Neurofascin-directed cell-surface proximity labeling in rat hippocampal neurons at 28 days in vitro

Live hippocampal neurons cultured from embryonic rats were labeled with an antibody to the extracellular domain of neurofascin and an HRP secondary antibody, which biotinylates surface proteins within a few hundred nanometres using biotin-phenol. Streptavidin pull-downs were compared with samples processed without the neurofascin antibody. At four weeks the axon initial segment and its surrounding extracellular matrix are fully developed. Spectra were matched to mouse sequences, so rat proteins carry mouse names.

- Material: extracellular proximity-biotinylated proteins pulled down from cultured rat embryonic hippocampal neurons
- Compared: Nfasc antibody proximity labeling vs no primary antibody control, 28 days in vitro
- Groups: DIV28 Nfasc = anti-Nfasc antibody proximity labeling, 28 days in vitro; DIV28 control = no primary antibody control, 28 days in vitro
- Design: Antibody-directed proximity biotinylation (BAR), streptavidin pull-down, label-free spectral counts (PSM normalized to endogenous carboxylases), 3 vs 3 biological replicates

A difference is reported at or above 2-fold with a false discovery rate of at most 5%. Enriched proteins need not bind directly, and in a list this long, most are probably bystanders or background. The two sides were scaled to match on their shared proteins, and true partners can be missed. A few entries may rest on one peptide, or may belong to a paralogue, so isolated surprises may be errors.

Of 2115 proteins tested, 179 were enriched.

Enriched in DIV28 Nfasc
Nrxn3 (Neurexin-3): 67×; Tenm4 (Teneurin-4): 61×; Nfasc (Neurofascin): 61×; Plxna4 (Plexin-A4): 58×; Nrxn1 (Neurexin-1): 48×; Ptprs (Receptor-type tyrosine-protein phosphatase S): 45×; Neo1 (Neogenin): 42×; Nrcam (Neuronal cell adhesion molecule): 39×; Sdk2 (Protein sidekick-2): 38×; L1cam (Neural cell adhesion molecule L1): 37×; Itgav (Integrin alpha-V): 35×; Plxnb2 (Plexin-B2): 35×.
Lrp1 (Prolow-density lipoprotein receptor-related protein 1): 34×; Slc4a4 (Electrogenic sodium bicarbonate cotransporter 1): 34×; Ctnna2 (Catenin alpha-2): 34×; Dcc (Netrin receptor DCC): 32×; Cntnap2 (Contactin-associated protein-like 2): 32×; Tenm2 (Teneurin-2): 32×; Csmd1 (CUB and sushi domain-containing protein 1): 32×; Ptprd (Receptor-type tyrosine-protein phosphatase delta): 31×; Egfr (Epidermal growth factor receptor): 30×; Plxna2 (Plexin-A2): 30×; Astn1 (Astrotactin-1): 29×; Ncam2 (Neural cell adhesion molecule 2): 29×.
Plxna1 (Plexin-A1): 28×; Grm5 (Metabotropic glutamate receptor 5): 28×; Celsr2 (Cadherin EGF LAG seven-pass G-type receptor 2): 28×; Nrp2 (Neuropilin-2): 28×; Tnr (Tenascin-R): 26×; Cntnap1 (Contactin-associated protein 1): 26×; Adgrl3 (Adhesion G protein-coupled receptor L3): 25×; Cntnap4 (Contactin-associated protein-like 4): 25×; Igsf8 (Immunoglobulin superfamily member 8): 25×; Cdh2 (Cadherin-2): 25×; Tenm3 (Teneurin-3): 24×; Ctnnb1 (Catenin beta-1): 24×.
Adgrl1 (Adhesion G protein-coupled receptor L1): 23×; Ptprz1 (Receptor-type tyrosine-protein phosphatase zeta): 23×; Itgb1 (Integrin beta-1): 22×; Lrrc4b (Leucine-rich repeat-containing protein 4B): 22×; Fat3 (Protocadherin Fat 3): 21×; Cacna2d1 (Voltage-dependent calcium channel subunit alpha-2/delta-1): 21×; Lrrc8a (Volume-regulated anion channel subunit LRRC8A): 20×; Negr1 (Neuronal growth regulator 1): 20×; Tenm1 (Teneurin-1): 20×; Itgb5 (Integrin beta-5): 19×; Cdh6 (Cadherin-6): 19×; Jup (Junction plakoglobin): 19×.
Nlgn3 (Neuroligin-3): 18×; Nrp1 (Neuropilin-1): 18×; Lingo1 (Leucine-rich repeat and immunoglobulin-like domain-containing nogo receptor-interacting protein 1): 18×; Ephb2 (Ephrin type-B receptor 2): 18×; Plxnb1 (Plexin-B1): 18×; Gpc4 (Glypican-4): 17×; Cntn1 (Contactin-1): 17×; Bcan (Brevican core protein): 16×; Nptx1 (Neuronal pentraxin-1): 16×; Ptprf (Receptor-type tyrosine-protein phosphatase F): 16×; Vcan (Versican core protein): 16×; Chl1 (Neural cell adhesion molecule L1-like protein): 16×.
Robo1 (Roundabout homolog 1): 16×; Ncam1 (Neural cell adhesion molecule 1): 16×; Cp (Ceruloplasmin): 15×; Kiaa1549 (UPF0606 protein KIAA1549): 15×; Gria2 (Glutamate receptor 2): 15×; Megf10 (Multiple epidermal growth factor-like domains protein 10): 15×; Edil3 (EGF-like repeat and discoidin I-like domain-containing protein 3): 15×; Lamc1 (Laminin subunit gamma-1): 14×; Nid1 (Nidogen-1): 14×; Cdh11 (Cadherin-11): 14×; Ddr1 (Epithelial discoidin domain-containing receptor 1): 14×; Icam5 (Intercellular adhesion molecule 5): 13×.
Lamb1 (Laminin subunit beta-1): 13×; Crtac1 (Cartilage acidic protein 1): 13×; Adam23 (Disintegrin and metalloproteinase domain-containing protein 23): 13×; Lama1 (Laminin subunit alpha-1): 13×; Notch1 (Neurogenic locus notch homolog protein 1): 12×; Ptpra (Receptor-type tyrosine-protein phosphatase alpha): 12×; Dag1 (Dystroglycan 1): 12×; Cspg4 (Chondroitin sulfate proteoglycan 4): 12×; Cxadr (Coxsackievirus and adenovirus receptor homolog): 12×; Igsf3 (Immunoglobulin superfamily member 3): 12×; Plxna3 (Plexin-A3): 12×; Tnc (Tenascin): 12×.
Cdh4 (Cadherin-4): 11×; Gabbr2 (Gamma-aminobutyric acid type B receptor subunit 2): 11×; Csmd3 (CUB and sushi domain-containing protein 3): 11×; Mfge8 (Lactadherin): 11×; Folh1 (Glutamate carboxypeptidase 2): 11×; Notch2 (Neurogenic locus notch homolog protein 2): 11×; Mdga2 (MAM domain-containing glycosylphosphatidylinositol anchor protein 2): 11×; Cadm3 (Cell adhesion molecule 3): 11×; Nptxr (Neuronal pentraxin receptor): 10×; Brinp1 (BMP/retinoic acid-inducible neural-specific protein 1): 10×; Gria1 (Glutamate receptor 1): 10×; Thsd7a (Thrombospondin type-1 domain-containing protein 7A): 10×.
Cadm1 (Cell adhesion molecule 1): 10×; Lrrc8d (Volume-regulated anion channel subunit LRRC8D): 10×; Ptprj (Receptor-type tyrosine-protein phosphatase eta): 10×; Gpc6 (Glypican-6): 10×; Olfm1 (Noelin): 9.9×; Ptk7 (Inactive tyrosine-protein kinase 7): 9.4×; Igsf21 (Immunoglobulin superfamily member 21): 9.4×; Lgi1 (Leucine-rich glioma-inactivated protein 1): 9.4×; Ptprk (Receptor-type tyrosine-protein phosphatase kappa): 9.1×; Ntm (Neurotrimin): 9.1×; Nlgn2 (Neuroligin-2): 9.1×; Gpr158 (Metabotropic glycine receptor): 9.1×.
Cdh13 (Cadherin-13): 9.1×; Islr2 (Immunoglobulin superfamily containing leucine-rich repeat protein 2): 8.7×; Lsamp (Limbic system-associated membrane protein): 8.7×; Brinp2 (BMP/retinoic acid-inducible neural-specific protein 2): 8.7×; Cdh10 (Cadherin-10): 8.4×; Rgma (Repulsive guidance molecule A): 8.3×; Ctnna1 (Catenin alpha-1): 8.1×; Tfrc (Transferrin receptor protein 1): 8.1×; Erbb4 (Receptor tyrosine-protein kinase erbB-4): 8×; Heg1 (Protein HEG homolog 1): 7.9×; Lrrc4c (Leucine-rich repeat-containing protein 4C): 7.9×; Itih5 (Inter-alpha-trypsin inhibitor heavy chain H5): 7.7×.
Mxra8 (Matrix remodeling-associated protein 8): 7.5×; Pdcd6ip (Programmed cell death 6-interacting protein): 7.5×; Epha4 (Ephrin type-A receptor 4): 7.4×; Celsr1 (Cadherin EGF LAG seven-pass G-type receptor 1): 7.3×; Atp1a3 (Sodium/potassium-transporting ATPase subunit alpha-3): 7.2×; Sorcs2 (VPS10 domain-containing receptor SorCS2): 7×; Slc39a10 (Zinc transporter ZIP10): 6.9×; Nectin1 (Nectin-1): 6.9×; Atp1a2 (Sodium/potassium-transporting ATPase subunit alpha-2): 6.9×; Slit2 (Slit homolog 2 protein): 6.8×; Cntfr (Ciliary neurotrophic factor receptor subunit alpha): 6.7×; Rtn4rl2 (Reticulon-4 receptor-like 2): 6.7×.
Dcbld2 (Discoidin, CUB and LCCL domain-containing protein 2): 6.6×; Gabbr1 (Gamma-aminobutyric acid type B receptor subunit 1): 6.5×; Itga6 (Integrin alpha-6): 6.5×; Atp1a1 (Sodium/potassium-transporting ATPase subunit alpha-1): 6.4×; Ephb1 (Ephrin type-B receptor 1): 6.3×; Epha7 (Ephrin type-A receptor 7): 6.3×; Kctd12 (BTB/POZ domain-containing protein KCTD12): 6.3×; Ly6h (Lymphocyte antigen 6H): 6×; Unc5c (Netrin receptor UNC5C): 6×; Ntng2 (Netrin-G2): 6×; Alcam (CD166 antigen): 5.8×; Lrrc8c (Volume-regulated anion channel subunit LRRC8C): 5.8×.
Cnr1 (Cannabinoid receptor 1): 5.7×; Ntrk2 (BDNF/NT-3 growth factors receptor): 5.7×; Ptgfrn (Prostaglandin F2 receptor negative regulator): 5.7×; Nptn (Neuroplastin): 5.7×; Gpc1 (Glypican-1): 5.6×; Adam22 (Disintegrin and metalloproteinase domain-containing protein 22): 5.5×; Nxph1 (Neurexophilin-1): 5.5×; Hapln1 (Hyaluronan and proteoglycan link protein 1): 5.5×; Kirrel3 (Kin of IRRE-like protein 3): 5.4×; Agrn (Agrin): 5.3×; Adgrb2 (Adhesion G protein-coupled receptor B2): 5.1×; Atp1b2 (Sodium/potassium-transporting ATPase subunit beta-2): 5.1×.
Omg (Oligodendrocyte-myelin glycoprotein): 5.1×; Lrrc4 (Leucine-rich repeat-containing protein 4): 5.1×; Ptprg (Receptor-type tyrosine-protein phosphatase gamma): 5×; Pcdh8 (Protocadherin-8): 5×; Itga5 (Integrin alpha-5): 4.9×; Stx1b (Syntaxin-1B): 4.9×; Adam11 (Disintegrin and metalloproteinase domain-containing protein 11): 4.7×; Prnp (Major prion protein): 4.7×; Adgrb1 (Adhesion G protein-coupled receptor B1): 4.7×; Sdc4 (Syndecan-4): 4.7×; Bgn (Biglycan): 4.6×; Fat4 (Protocadherin Fat 4): 4.5×.
Plxnc1 (Plexin-C1): 4.4×; Slc1a3 (Excitatory amino acid transporter 1): 4.3×; Aplp2 (Amyloid beta precursor like protein 2): 4.2×; Itm2c (Integral membrane protein 2C): 4.1×; Gpm6a (Neuronal membrane glycoprotein M6-a): 4.1×; Cyfip2 (Cytoplasmic FMR1-interacting protein 2): 4×; Pcdh19 (Protocadherin-19): 3.9×; Cdh8 (Cadherin-8): 3.9×; Dchs1 (Protocadherin-16): 3.8×; Atp1b1 (Sodium/potassium-transporting ATPase subunit beta-1): 2.8×; Slc1a2 (Excitatory amino acid transporter 2): 2.5×.

Neurofascin, Nrcam and L1cam are among the most enriched proteins, together with neurexins, teneurins and Tenascin-R, an extracellular matrix component of the perineuronal and axon initial segment matrix. Contactin-associated protein-like 2 (Caspr2), known from juxtaparanodal and axon initial segment membranes, is also enriched. The cultures contain glia, and Slc4a4, an astrocytic bicarbonate transporter, shows that some labeled proteins come from non-neuronal cells.